== Chlorocebus sabaeus NUP210 (Nucleoporin 210) ==

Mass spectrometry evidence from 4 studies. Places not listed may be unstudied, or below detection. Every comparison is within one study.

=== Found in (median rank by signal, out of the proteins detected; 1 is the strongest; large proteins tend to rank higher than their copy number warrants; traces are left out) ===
  COS-7 cells; rank 1700 of 7900 (1 study)
  Vero E6 cells (Chlorocebus sabaeus with Severe acute respiratory syndrome coronavirus 2); rank 1700 of 4400 (3 studies, 1200 to 2100)
  Vero E6 cells; rank 2200 of 6100 (1 study)